YGR122W, Uncharacterized protein YGR122W, Saccharomyces cerevisiae

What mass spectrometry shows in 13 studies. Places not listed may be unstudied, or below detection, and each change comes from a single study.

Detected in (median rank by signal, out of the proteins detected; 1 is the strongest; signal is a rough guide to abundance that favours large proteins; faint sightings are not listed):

• cultured cells: #2600 of 4200 (7 studies, 1300 to 2800)

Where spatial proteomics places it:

• cytosol: yeast cells

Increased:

• wild-type Saccharomyces cerevisiae cells grown in SCD medium; tunicamycin (4 h) vs untreated: 1.6x (n=4)
• wild-type Saccharomyces cerevisiae cells grown in SCD medium; tunicamycin (4 h) vs untreated, in rpn4 deletion cells: 1.7x (n=4)
• Saccharomyces cerevisiae BY4741 cells; 2 h glycerol at 37°C vs glucose, wild type: 1.7x (n=4)
• whole-cell homogenate of Saccharomyces cerevisiae (strain SSY122) cells grown in SCD medium; 8 mM DTT (2 h) vs untreated: 4.3x (n=3)
• whole-cell homogenate of Saccharomyces cerevisiae (strain SSY122) cells grown in SCD medium; 2 ug/ml tunicamycin (3 h) vs untreated: 7.3x (n=3)

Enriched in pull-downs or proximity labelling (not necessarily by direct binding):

• anti-GFP pull-downs from Saccharomyces cerevisiae cells expressing GFP or GFP-Sgt1; GFP-Sgt1 pull-down vs GFP alone, at 30 °C: 2.8x (n=4)
• pull-downs from Saccharomyces cerevisiae cell lysates; microcystin-LR beads (exponentially growing cells) vs empty beads: 2.2x (n=3)
• streptavidin pull-downs of desthiobiotin-labeled proteins from Saccharomyces cerevisiae cells; DestniID-Odc1 proximity labeling vs empty-vector control: quantified only in DestniID-Odc1 (n=3)